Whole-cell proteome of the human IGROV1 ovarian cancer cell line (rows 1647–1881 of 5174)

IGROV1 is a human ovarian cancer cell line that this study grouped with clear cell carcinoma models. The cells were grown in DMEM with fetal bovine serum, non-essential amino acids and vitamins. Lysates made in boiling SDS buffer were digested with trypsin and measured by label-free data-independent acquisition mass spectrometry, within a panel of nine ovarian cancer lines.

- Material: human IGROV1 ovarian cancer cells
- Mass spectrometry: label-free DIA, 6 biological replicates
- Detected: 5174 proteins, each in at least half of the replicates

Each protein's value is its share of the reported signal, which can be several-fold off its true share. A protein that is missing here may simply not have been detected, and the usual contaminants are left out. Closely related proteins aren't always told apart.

rank,gene,description,share (ppm),found_in
1647,PDE12,"2',5'-phosphodiesterase 12",82,6/6
1648,PRKAR1A,cAMP-dependent protein kinase type I-alpha regulatory subunit,82,6/6
1649,DNAAF5,Dynein axonemal assembly factor 5,82,6/6
1650,PSME4,Proteasome activator complex subunit 4,82,6/6
1651,PRPF3,U4/U6 small nuclear ribonucleoprotein Prp3,82,6/6
1652,TSR1,Pre-rRNA-processing protein TSR1 homolog,82,6/6
1653,VMP1,Vacuole membrane protein 1,82,6/6
1654,NME3,Nucleoside diphosphate kinase 3,82,6/6
1655,THOP1,Thimet oligopeptidase,82,6/6
1656,MRPL50,Large ribosomal subunit protein mL50,82,6/6
1657,RANBP2,E3 SUMO-protein ligase RanBP2,82,6/6
1658,NCOA5,Nuclear receptor coactivator 5,81,6/6
1659,GPHN,Gephyrin,81,6/6
1660,FGD4,"FYVE, RhoGEF and PH domain-containing protein 4",81,6/6
1661,NIPSNAP1,Protein NipSnap homolog 1,81,6/6
1662,HLA-C,"HLA class I histocompatibility antigen, C alpha chain",81,6/6
1663,CLPX,"ATP-dependent clpX-like chaperone, mitochondrial",81,6/6
1664,PGRMC2,Membrane-associated progesterone receptor component 2,81,6/6
1665,NUP88,Nuclear pore complex protein Nup88,81,6/6
1666,F11R,Junctional adhesion molecule A,81,6/6
1667,MRPS2,Small ribosomal subunit protein uS2m,81,6/6
1668,EXOSC2,Exosome complex component RRP4,81,6/6
1669,IPO4,Importin-4,81,6/6
1670,NOMO1,BOS complex subunit NOMO1,81,6/6
1671,HTATSF1,17S U2 SnRNP complex component HTATSF1,81,6/6
1672,ACADVL,"Very long-chain specific acyl-CoA dehydrogenase, mitochondrial",81,6/6
1673,PPIL4,Peptidyl-prolyl cis-trans isomerase-like 4,81,6/6
1674,GLB1,Beta-galactosidase,81,6/6
1675,NCLN,BOS complex subunit NCLN,81,6/6
1676,P3H1,Prolyl 3-hydroxylase 1,81,6/6
1677,CBX8,Chromobox protein homolog 8,81,6/6
1678,UBE2H,Ubiquitin-conjugating enzyme E2 H,81,6/6
1679,SCYL1,N-terminal kinase-like protein,81,6/6
1680,CD47,Leukocyte surface antigen CD47,80,6/6
1681,LAMB1,Laminin subunit beta-1,80,6/6
1682,CHMP7,Charged multivesicular body protein 7,80,4/6
1683,UFC1,Ubiquitin-fold modifier-conjugating enzyme 1,80,6/6
1684,ABCF2,ATP-binding cassette sub-family F member 2,80,6/6
1685,UQCRB,Cytochrome b-c1 complex subunit 7,80,6/6
1686,BMS1,Ribosome biogenesis protein BMS1 homolog,80,6/6
1687,DNAJC3,DnaJ homolog subfamily C member 3,80,6/6
1688,LRBA,Lipopolysaccharide-responsive and beige-like anchor protein,80,6/6
1689,TIAL1,Nucleolysin TIAR,80,6/6
1690,MRPS16,Small ribosomal subunit protein bS16m,80,6/6
1691,COX7A2,"Cytochrome c oxidase subunit 7A2, mitochondrial",80,6/6
1692,MTREX,Exosome RNA helicase MTR4,80,6/6
1693,PWP2,Periodic tryptophan protein 2 homolog,80,6/6
1694,TRIP13,Pachytene checkpoint protein 2 homolog,80,6/6
1695,DTD1,D-aminoacyl-tRNA deacylase 1,80,6/6
1696,KIF23,Kinesin-like protein KIF23,80,6/6
1697,PELO,Protein pelota homolog,80,6/6
1698,TNFAIP2,Tumor necrosis factor alpha-induced protein 2,80,6/6
1699,SCD,Stearoyl-CoA desaturase,80,6/6
1700,RAB13,Ras-related protein Rab-13,80,6/6
1701,TRA2B,Transformer-2 protein homolog beta,80,6/6
1702,QNG1,Queuosine 5'-phosphate N-glycosylase/hydrolase,79,6/6
1703,AP2S1,AP-2 complex subunit sigma,79,6/6
1704,CTSA,Lysosomal protective protein,79,6/6
1705,LSM6,U6 snRNA-associated Sm-like protein LSm6,79,6/6
1706,DNPEP,Aspartyl aminopeptidase,79,6/6
1707,GCDH,"Glutaryl-CoA dehydrogenase, mitochondrial",79,6/6
1708,YARS2,"Tyrosine--tRNA ligase, mitochondrial",79,6/6
1709,CCS,Copper chaperone for superoxide dismutase,79,6/6
1710,PFKL,"ATP-dependent 6-phosphofructokinase, liver type",79,6/6
1711,ERG28,Ergosterol biosynthetic protein 28 homolog,79,6/6
1712,SOD2,"Superoxide dismutase [Mn], mitochondrial",79,6/6
1713,SLCO4A1,Solute carrier organic anion transporter family member 4A1,79,6/6
1714,PRKCI,Protein kinase C iota type,79,6/6
1715,ADNP,Activity-dependent neuroprotector homeobox protein,78,6/6
1716,RBM26,RNA-binding protein 26,78,6/6
1717,CSTF2,Cleavage stimulation factor subunit 2,78,6/6
1718,MCCC2,"Methylcrotonoyl-CoA carboxylase beta chain, mitochondrial",78,6/6
1719,GTF3C4,General transcription factor 3C polypeptide 4,78,6/6
1720,MRI1,Methylthioribose-1-phosphate isomerase,78,6/6
1721,GALK1,Galactokinase,78,6/6
1722,CARS2,"Probable cysteine--tRNA ligase, mitochondrial",78,6/6
1723,EIF2B1,Translation initiation factor eIF2B subunit alpha,78,6/6
1724,WDR33,pre-mRNA 3' end processing protein WDR33,78,6/6
1725,NXN,Nucleoredoxin,78,6/6
1726,RHEB,GTP-binding protein Rheb,78,6/6
1727,PTGES,Prostaglandin E synthase,78,4/6
1728,TMEM167A,Protein kish-A,78,6/6
1729,SPIN1,Spindlin-1,78,6/6
1730,HEXA,Beta-hexosaminidase subunit alpha,78,6/6
1731,USP11,Ubiquitin carboxyl-terminal hydrolase 11,78,6/6
1732,NAXE,NAD(P)H-hydrate epimerase,78,6/6
1733,GSPT1/GSPT2,Eukaryotic peptide chain release factor GTP-binding subunit ERF3A,78,6/6
1734,HSDL2,Hydroxysteroid dehydrogenase-like protein 2,78,6/6
1735,UNC45A,Protein unc-45 homolog A,77,6/6
1736,DVL2,Segment polarity protein dishevelled homolog DVL-2,77,6/6
1737,UROD,Uroporphyrinogen decarboxylase,77,6/6
1738,POLR2H,"DNA-directed RNA polymerases I, II, and III subunit RPABC3",77,6/6
1739,IMP3,U3 small nucleolar ribonucleoprotein protein IMP3,77,6/6
1740,PLEKHA6,Pleckstrin homology domain-containing family A member 6,77,5/6
1741,RCL1,RNA 3'-terminal phosphate cyclase-like protein,77,6/6
1742,DDX56,Probable ATP-dependent RNA helicase DDX56,77,6/6
1743,WDR3,WD repeat-containing protein 3,77,6/6
1744,NDUFA9,"NADH dehydrogenase [ubiquinone] 1 alpha subcomplex subunit 9, mitochondrial",77,6/6
1745,YTHDF3,YTH domain-containing family protein 3,77,6/6
1746,GPD2,"Glycerol-3-phosphate dehydrogenase, mitochondrial",77,6/6
1747,IRF3,Interferon regulatory factor 3,77,6/6
1748,FIS1,Mitochondrial fission 1 protein,77,6/6
1749,ATAD3A,ATPase family AAA domain-containing protein 3A,76,6/6
1750,PEX14,Peroxisomal membrane protein PEX14,76,6/6
1751,PRCP,Lysosomal Pro-X carboxypeptidase,76,6/6
1752,MAGT1,Dolichyl-diphosphooligosaccharide--protein glycosyltransferase subunit MAGT1,76,6/6
1753,UFD1,Ubiquitin recognition factor in ER-associated degradation protein 1,76,6/6
1754,FAM3C,Protein FAM3C,76,6/6
1755,PYM1,Partner of Y14 and mago,76,6/6
1756,GIT1,ARF GTPase-activating protein GIT1,76,6/6
1757,PKN2,Serine/threonine-protein kinase N2,76,6/6
1758,ITGAV,Integrin alpha-V,76,6/6
1759,HMGCL,"Hydroxymethylglutaryl-CoA lyase, mitochondrial",76,6/6
1760,GALE,UDP-glucose 4-epimerase,76,6/6
1761,NEMF,Ribosome quality control complex subunit NEMF,76,6/6
1762,GMPPA,Mannose-1-phosphate guanylyltransferase regulatory subunit alpha,76,6/6
1763,IVNS1ABP,Influenza virus NS1A-binding protein,76,6/6
1764,PDIA5,Protein disulfide-isomerase A5,76,6/6
1765,SCARB2,Lysosome membrane protein 2,76,6/6
1766,SMARCB1,SWI/SNF-related matrix-associated actin-dependent regulator of chromatin subfamily B member 1,75,6/6
1767,UBL5,Ubiquitin-like protein 5,75,6/6
1768,NCAPH,Condensin complex subunit 2,75,6/6
1769,SLC1A5,Neutral amino acid transporter B(0),75,6/6
1770,CSTF3,Cleavage stimulation factor subunit 3,75,6/6
1771,ADAM10,Disintegrin and metalloproteinase domain-containing protein 10,75,6/6
1772,HKDC1,Hexokinase HKDC1,75,6/6
1773,CCDC9,Coiled-coil domain-containing protein 9,75,6/6
1774,CYP51A1,Lanosterol 14-alpha demethylase,75,6/6
1775,COPS2,COP9 signalosome complex subunit 2,75,6/6
1776,NUP188,Nucleoporin NUP188,75,6/6
1777,NIF3L1,NIF3-like protein 1,75,6/6
1778,FOXK1,Forkhead box protein K1,75,6/6
1779,GPRC5A,Retinoic acid-induced protein 3,75,6/6
1780,MRPS28,Small ribosomal subunit protein bS1m,75,6/6
1781,UCHL3,Ubiquitin carboxyl-terminal hydrolase isozyme L3,75,6/6
1782,GNL3L,Guanine nucleotide-binding protein-like 3-like protein,75,6/6
1783,BCCIP,BRCA2 and CDKN1A-interacting protein,75,6/6
1784,NDUFC2,NADH dehydrogenase [ubiquinone] 1 subunit C2,75,6/6
1785,SEC13,Protein SEC13 homolog,75,6/6
1786,PAIP1,Polyadenylate-binding protein-interacting protein 1,75,6/6
1787,MMS19,MMS19 nucleotide excision repair protein homolog,75,6/6
1788,IGF2R,Cation-independent mannose-6-phosphate receptor,74,6/6
1789,MRPS22,Small ribosomal subunit protein mS22,74,6/6
1790,SSH3,Protein phosphatase Slingshot homolog 3,74,6/6
1791,RELA,Transcription factor p65,74,6/6
1792,BCKDHA,"2-oxoisovalerate dehydrogenase subunit alpha, mitochondrial",74,6/6
1793,DHX29,ATP-dependent RNA helicase DHX29,74,6/6
1794,NUP133,Nuclear pore complex protein Nup133,74,6/6
1795,ATP13A1,Endoplasmic reticulum transmembrane helix translocase,74,6/6
1796,YTHDF2,YTH domain-containing family protein 2,74,6/6
1797,ELOC,Elongin-C,74,6/6
1798,AFDN,Afadin,74,6/6
1799,AGK,"Acylglycerol kinase, mitochondrial",74,6/6
1800,CDK9,Cyclin-dependent kinase 9,74,6/6
1801,ADPGK,ADP-dependent glucokinase,74,6/6
1802,OGDH,2-oxoglutarate dehydrogenase complex component E1,74,6/6
1803,ARRB1,Beta-arrestin-1,73,6/6
1804,MYO6,Unconventional myosin-VI,73,6/6
1805,RDH13,Retinol dehydrogenase 13,73,6/6
1806,CDC123,Translation initiation factor eIF2 assembly protein,73,6/6
1807,DCTN3,Dynactin subunit 3,73,6/6
1808,TINAGL1,Tubulointerstitial nephritis antigen-like,73,3/6
1809,TOP2B,DNA topoisomerase 2-beta,73,6/6
1810,HSD17B11,Estradiol 17-beta-dehydrogenase 11,73,6/6
1811,CSRP2,Cysteine and glycine-rich protein 2,73,6/6
1812,NDRG2,Protein NDRG2,73,6/6
1813,EBNA1BP2,Probable rRNA-processing protein EBP2,73,6/6
1814,CEMIP,Cell migration-inducing and hyaluronan-binding protein,73,6/6
1815,GINS4,DNA replication complex GINS protein SLD5,72,6/6
1816,FIP1L1,Pre-mRNA 3'-end-processing factor FIP1,72,6/6
1817,IDH3A,"Isocitrate dehydrogenase [NAD] subunit alpha, mitochondrial",72,6/6
1818,MRPL23,Large ribosomal subunit protein uL23m,72,6/6
1819,TOMM70,Mitochondrial import receptor subunit TOM70,72,6/6
1820,KRI1,Protein KRI1 homolog,72,6/6
1821,SVIL,Supervillin,72,6/6
1822,WDR75,WD repeat-containing protein 75,72,6/6
1823,RRAGA,Ras-related GTP-binding protein A,72,6/6
1824,NT5C2,Cytosolic purine 5'-nucleotidase,72,6/6
1825,PIR,Pirin,72,6/6
1826,PGM1,Phosphoglucomutase-1,72,6/6
1827,IMPDH1,Inosine-5'-monophosphate dehydrogenase 1,72,6/6
1828,ABHD14B,Putative protein-lysine deacylase ABHD14B,72,6/6
1829,GLRX5,"Glutaredoxin-related protein 5, mitochondrial",72,6/6
1830,RRS1,Ribosome biogenesis regulatory protein homolog,72,6/6
1831,LACTB,"Serine beta-lactamase-like protein LACTB, mitochondrial",72,6/6
1832,NFKB2,Nuclear factor NF-kappa-B p100 subunit,71,6/6
1833,WDHD1,WD repeat and HMG-box DNA-binding protein 1,71,6/6
1834,ERI1,3'-5' exoribonuclease 1,71,6/6
1835,MRPL1,Large ribosomal subunit protein uL1m,71,6/6
1836,NOLC1,Nucleolar and coiled-body phosphoprotein 1,71,6/6
1837,PLPP3,Phospholipid phosphatase 3,71,6/6
1838,PYCR3,Pyrroline-5-carboxylate reductase 3,71,6/6
1839,MRPL53,Large ribosomal subunit protein mL53,71,6/6
1840,POLR1D,DNA-directed RNA polymerases I and III subunit RPAC2,71,6/6
1841,KDM1A,Lysine-specific histone demethylase 1A,71,6/6
1842,CHAMP1,Chromosome alignment-maintaining phosphoprotein 1,71,6/6
1843,LPCAT3,Lysophospholipid acyltransferase 5,71,6/6
1844,HEBP2,Heme-binding protein 2,71,6/6
1845,WDR70,WD repeat-containing protein 70,71,6/6
1846,ITPK1,Inositol-tetrakisphosphate 1-kinase,71,6/6
1847,THEM6,Protein THEM6,71,6/6
1848,CKMT1A,"Creatine kinase U-type, mitochondrial",71,6/6
1849,LAS1L,Ribosomal biogenesis protein LAS1L,71,6/6
1850,SMNDC1,Survival of motor neuron-related-splicing factor 30,70,6/6
1851,MTMR2,"Phosphatidylinositol-3,5-bisphosphate 3-phosphatase MTMR2",70,6/6
1852,DDX27,Probable ATP-dependent RNA helicase DDX27,70,6/6
1853,MRPL37,Large ribosomal subunit protein mL37,70,6/6
1854,CARMIL1,F-actin-uncapping protein LRRC16A,70,6/6
1855,TPD52L1,Tumor protein D53,70,6/6
1856,DIS3,Exosome complex exonuclease RRP44,70,6/6
1857,ILKAP,Integrin-linked kinase-associated serine/threonine phosphatase 2C,70,6/6
1858,CLASP1,CLIP-associating protein 1,70,6/6
1859,SMU1,WD40 repeat-containing protein SMU1,70,6/6
1860,RAI14,Ankycorbin,70,6/6
1861,SNX1,Sorting nexin-1,70,6/6
1862,RAB3B,Ras-related protein Rab-3B,70,6/6
1863,CDC73,Parafibromin,70,6/6
1864,ACOT9,"Acyl-coenzyme A thioesterase 9, mitochondrial",70,6/6
1865,DCAF13,DDB1- and CUL4-associated factor 13,69,6/6
1866,SHMT1,"Serine hydroxymethyltransferase, cytosolic",69,6/6
1867,GMFB,Glia maturation factor beta,69,6/6
1868,LCMT1,Leucine carboxyl methyltransferase 1,69,6/6
1869,VASP,Vasodilator-stimulated phosphoprotein,69,6/6
1870,MRPL11,Large ribosomal subunit protein uL11m,69,6/6
1871,PPFIBP1,Liprin-beta-1,69,6/6
1872,POP1,Ribonucleases P/MRP protein subunit POP1,69,6/6
1873,PANK4,4'-phosphopantetheine phosphatase,69,6/6
1874,CCDC22,Coiled-coil domain-containing protein 22,69,6/6
1875,ELP3,Elongator complex protein 3,69,6/6
1876,EPS15L1,Epidermal growth factor receptor substrate 15-like 1,69,6/6
1877,NXF1,Nuclear RNA export factor 1,69,6/6
1878,CXCL14,C-X-C motif chemokine 14,69,6/6
1879,TPMT,Thiopurine S-methyltransferase,69,6/6
1880,TTYH3,Protein tweety homolog 3,69,6/6
1881,GABPA,GA-binding protein alpha chain,69,6/6